# prp-21, Pre-RNA processing 21, Caenorhabditis elegans

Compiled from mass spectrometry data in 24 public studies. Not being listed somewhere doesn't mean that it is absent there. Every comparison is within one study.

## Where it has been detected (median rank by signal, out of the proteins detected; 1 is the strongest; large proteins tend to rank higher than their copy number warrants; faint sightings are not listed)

  gonad | rank 690 of 2500 (1 study)
  embryo | rank 660 of 1900 (1 study)
  whole body | rank 1300 of 5100 (4 studies, 300 to 1800)
  whole animal | rank 1400 of 4700 (4 studies, 1200 to 1800)
  young adult | rank 1600 of 5200 (2 studies, 770 to 2400)
  whole organism | rank 1400 of 3800 (7 studies, 500 to 2000)
  whole worm | rank 990 of 1400 (1 study)
  larva | rank 1700 of 3300 (1 study)
  dauer larva | rank 1900 of 3100 (1 study)

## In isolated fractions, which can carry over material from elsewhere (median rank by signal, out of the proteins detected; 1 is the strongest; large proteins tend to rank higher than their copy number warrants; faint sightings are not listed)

  whole-animal lysate, soluble fraction | rank 1200 of 4000 (1 study)

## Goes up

  insoluble fraction of lysate from non-synchronized hsp-17 deletion Caenorhabditis elegans heated at 37 °C; added Sip1 vs no added chaperone: 2.2x (n=4)

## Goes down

  single whole adult Caenorhabditis elegans worms; adult day 5 vs adult day 1: 2x (n=11)

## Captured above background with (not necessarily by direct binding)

  anti-GFP nanobody pull-downs from embryo extracts of C. elegans expressing GFP-3xFLAG-CMTR-1; GFP-CMTR-1 pull-down vs control beads: quantified only in GFP-CMTR-1 IP (n=4)
  streptavidin pull-downs of biotinylated proteins from whole Caenorhabditis elegans animals; DAF-16::TurboID pull-down in daf-2(e1370) vs control line pull-down: 130x (n=3)

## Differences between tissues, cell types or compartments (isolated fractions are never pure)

  Caenorhabditis elegans; gonad vs intestine, single-worm tissue: 24x higher (n=6)
  Caenorhabditis elegans; gonad vs intestine, tissue pooled from five worms: 6.7x higher (n=4)